RBP47A (Polyadenylate-binding protein RBP47A), Arabidopsis thaliana [F4I3B3]

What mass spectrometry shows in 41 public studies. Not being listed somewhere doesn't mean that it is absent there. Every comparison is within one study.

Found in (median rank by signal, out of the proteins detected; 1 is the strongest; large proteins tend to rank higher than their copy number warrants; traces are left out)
mature pollen  rank 800 of 3700 (1 study)
seedling  rank 1500 of 4000 (15 studies, middle half 1200 to 1900)
rosette  rank 1500 of 4000 (2 studies, 1400 to 1600)
leaf  rank 1500 of 3100 (4 studies, 1300 to 1800)
cultured cells  rank 2000 of 5100 (2 studies, 1600 to 2300)
cell suspension culture  rank 2000 of 4800 (1 study)
whole plant  rank 2100 of 4600 (4 studies, 1300 to 2700)
root  rank 2600 of 6200 (4 studies, 1000 to 4200)
shoot  rank 2600 of 4400 (3 studies, 1600 to 2900)
seed  rank 3900 of 7800 (1 study)

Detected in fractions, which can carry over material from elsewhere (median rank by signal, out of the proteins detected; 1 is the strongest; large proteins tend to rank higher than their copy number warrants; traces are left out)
chloroplasts  rank 900 of 3700 (1 study)
cell suspension culture, soluble fraction  rank 1600 of 6000 (1 study)

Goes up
phosphate vs phosphate-starved, in Arabidopsis thaliana suspension cell cultures: 3x (n=4)
phosphite vs phosphate-starved, in Arabidopsis thaliana suspension cell cultures: 1.9x (n=4)
combined high light and chilling stress (72 h) vs control conditions, in Col-0, in rosette leaves of Arabidopsis thaliana Col-0 plants: 2.2x (n=3)
48 h vs 26 h after imbibition, in seeds of Arabidopsis thaliana Col-0: 7x (n=3)

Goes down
cold (5 °C, 7 days) in the dark vs 20 °C at standard light, both with dexamethasone, in leaves of hydroponically grown Arabidopsis thaliana plants carrying dexamethasone-inducible HvCKX2 (DEX:CKX): 3.1x
Cvi-0 vs Col-0, imbibed seeds, monosomal fraction, in seeds of Arabidopsis thaliana accession Cvi-0 vs seeds of Arabidopsis thaliana accession Col-0: 7.7x (n=3)
carbon starvation vs control with carbon, in Arabidopsis thaliana Col-0 plants: 6.5x (n=4)
nitrogen starvation vs control with nitrogen, in Arabidopsis thaliana Col-0 plants: 2.1x (n=4)
carbon starvation vs control with carbon, in atg5 knockout, in Arabidopsis thaliana plants: 4.4x (n=4)
nitrogen starvation vs control with nitrogen, in atg5 knockout, in Arabidopsis thaliana plants: 2.5x (n=4); this study has 4 more such comparisons

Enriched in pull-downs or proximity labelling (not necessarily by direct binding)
UV crosslinked vs non-crosslinked oligo(dT) capture, in oligo(dT) RNA interactome capture pull-downs from leaves of mature Arabidopsis thaliana Col-0 plants: quantified only in UV crosslinked (n=4)
AtGRP7 RNA-bait pull-down vs empty beads, in pull-downs with beads from nucleoplasmic protein extract of Arabidopsis thaliana: 6.7x (n=4)